PDZ and LIM domain 5 (PDLIM5), Sus scrofa [A0A287A1G4]

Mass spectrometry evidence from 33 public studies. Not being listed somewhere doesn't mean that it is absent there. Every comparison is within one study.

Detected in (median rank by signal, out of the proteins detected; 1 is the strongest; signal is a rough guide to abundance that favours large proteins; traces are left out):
* skeletal muscle [rank 54 of 1900 (2 studies, 50 to 59)]
* skeletal muscle [rank 47 of 780 (1 study)]
* longissimus dorsi muscle [rank 140 of 5100 (1 study)]
* right ventricle [rank 140 of 5000 (1 study)]
* left ventricle [rank 140 of 5000 (1 study)]
* heart [rank 75 of 1400 (1 study)]
* heart left ventricle [rank 100 of 2400 (2 studies, 58 to 150)]
* left atrium [rank 170 of 5200 (1 study)]
* right atrium [rank 170 of 5200 (1 study)]
* fermented sausage (Sus scrofa with Lactococcus lactis) [rank 120 of 1900 (1 study)]
* heart [rank 160 of 2400 (1 study)]
* duodenum [rank 390 of 3500 (1 study)]
* pancreatic ductal organoids [rank 650 of 8300 (1 study)]
* IPEC-J2 cells (Sus scrofa with Salmonella enterica) [rank 360 of 2100 (1 study)]
* lung [rank 550 of 4600 (1 study)]
* IPEC-J2 cells [rank 420 of 2000 (1 study)]
* vocal fold [rank 390 of 1600 (1 study)]
* ileum [rank 590 of 3300 (1 study)]
* artery [rank 480 of 2100 (1 study)]
* lung lower lobe [rank 610 of 3200 (1 study)]
* anterior pituitary cells [rank 970 of 6400 (1 study)]
* lung upper lobe [rank 660 of 2900 (1 study)]
* lung [rank 830 of 4200 (2 studies, 750 to 910)]
* endometrium [rank 930 of 5100 (1 study)]
* liver [rank 840 of 3700 (2 studies, 790 to 880)]
* stomach fundus [rank 690 of 2400 (1 study)]
* stomach pylorus [rank 860 of 3000 (1 study)]
* glomerulus [rank 590 of 1400 (1 study)]
* pancreas [rank 1400 of 6500 (2 studies)]
* jejunum [rank 1100 of 3500 (1 study)]
* cerebral cortex [rank 1300 of 4600 (1 study)]
* small intestine submucosa [rank 740 of 1300 (1 study)]
* kidney [rank 1300 of 3300 (1 study)]
* caudate nucleus [rank 1600 of 5100 (1 study)]
* proximal colon [rank 1600 of 3500 (1 study)]
* granulosa cells [rank 1900 of 3700 (2 studies, 1200 to 2600)]
* pituitary gland [rank 3000 of 6400 (1 study)]

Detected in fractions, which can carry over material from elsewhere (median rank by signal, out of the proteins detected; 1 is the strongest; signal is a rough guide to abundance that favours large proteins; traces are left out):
* heart, extracellular matrix [rank 15 of 530 (1 study)]
* meat exudate, peptides below 10 kDa [rank 22 of 99 (1 study)]
* adrenal cortex, extracellular matrix [rank 18 of 66 (1 study)]
* artery, decellularized extracellular matrix [rank 350 of 2400 (1 study)]

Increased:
* longissimus dorsi muscle of large-body Lijiang pigs | 6 months vs 0 months old, large-body Lijiang pigs | 3.8× (n=3)
* longissimus dorsi muscle of small-body Lijiang pigs | 6 months vs 0 months old, small-body Lijiang pigs | 2.9× (n=3)

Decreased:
* exudate from pork longissimus lumborum muscle, peptides below 10 kDa | storage at -2 C for 25 days vs fresh | 3.9× (n=3)
* exudate from pork longissimus lumborum muscle, peptides below 10 kDa | storage at 25 C for 15 hours vs fresh | 6.1× (n=3)